## Macaca mulatta ADSL (Adenylosuccinate lyase)

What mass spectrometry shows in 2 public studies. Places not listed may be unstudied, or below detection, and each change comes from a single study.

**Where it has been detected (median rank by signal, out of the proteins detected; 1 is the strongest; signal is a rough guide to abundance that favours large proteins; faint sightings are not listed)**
* skeletal muscle	no. 540 of 2000 (1 study)
* thymus	no. 1100 of 6800 (1 study)
* seminal plasma	no. 570 of 1600 (1 study)
* spleen	no. 1300 of 6400 (1 study)
* cecum	no. 1600 of 6500 (1 study)
* fallopian tube	no. 1700 of 6400 (1 study)
* pancreas	no. 1600 of 5300 (1 study)
* lung	no. 1800 of 6200 (1 study)
* ileocecum	no. 1700 of 5300 (1 study)
* ovary	no. 1500 of 4400 (1 study)
* stomach	no. 1900 of 6600 (1 study)
* skin of back	no. 1700 of 5300 (1 study)
* liver	no. 1700 of 4900 (1 study)
* femoral vein	no. 1400 of 3300 (1 study)
* facial skin	no. 1500 of 3400 (1 study)
* uterus	no. 1800 of 4800 (1 study)
* adrenal gland	no. 2300 of 7100 (1 study)
* superior temporal gyrus	no. 2100 of 6000 (1 study)
* hippocampus	no. 2100 of 5800 (1 study)
* thyroid gland	no. 2000 of 5000 (1 study)
* frontal pole	no. 2200 of 6000 (1 study)
* femoral artery	no. 1700 of 3500 (1 study)
* carotid artery	no. 2000 of 4500 (1 study)
* duodenum	no. 2300 of 5900 (1 study)
* aortic arch	no. 2200 of 4800 (1 study)
* hypothalamus	no. 2500 of 6100 (1 study)
* supramarginal gyrus	no. 2700 of 6200 (1 study)
* pituitary gland	no. 2900 of 7200 (1 study)
* kidney	no. 2700 of 5900 (1 study)